# Os01g0197200, DEAD-box ATP-dependent RNA helicase 20 in Oryza sativa [Q5QMN3]

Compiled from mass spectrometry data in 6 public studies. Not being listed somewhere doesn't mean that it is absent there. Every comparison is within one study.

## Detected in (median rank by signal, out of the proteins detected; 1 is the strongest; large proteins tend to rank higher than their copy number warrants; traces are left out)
  leaf | #1300 of 6200 (5 studies, 740 to 3900)
  leaf (Oryza sativa with Magnaporthe oryzae) | #1000 of 2300 (1 study)
  shoot | #1400 of 4300 (1 study)
  shoot (Oryza sativa with Rhizoctonia solani) | #1600 of 4300 (1 study)

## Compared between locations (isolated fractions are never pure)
  Oryza sativa | seed vs leaf | 2.1× lower (n=3)